# Zscan4c – Zinc finger and SCAN domain containing protein 4C, Mus musculus

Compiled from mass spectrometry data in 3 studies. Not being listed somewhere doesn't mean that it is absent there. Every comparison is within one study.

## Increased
• Lsd1 knockout vs wild type [mouse CCE embryonic stem cells]: 3.7× (n=4)

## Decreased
• 48 h of epiblast-like cell induction vs untreated [mouse embryonic stem cells (E14TG2a) differentiated towards epiblast-like cells]: 3.5× (n=4)
• 72 h of epiblast-like cell induction vs untreated [mouse embryonic stem cells (E14TG2a) differentiated towards epiblast-like cells]: 6.3× (n=4)

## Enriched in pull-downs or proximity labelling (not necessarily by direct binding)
• BirA*-LSD1 pull-down vs BirA*-NLS, before retinoic acid [streptavidin pull-downs from mouse embryonic stem cells stably expressing BirA* fusion proteins]: 5.1× (n=4)
• BirA*-LSD1 pull-down vs BirA*-NLS, retinoic acid for 24 h [streptavidin pull-downs from mouse embryonic stem cells stably expressing BirA* fusion proteins]: 3.8× (n=4)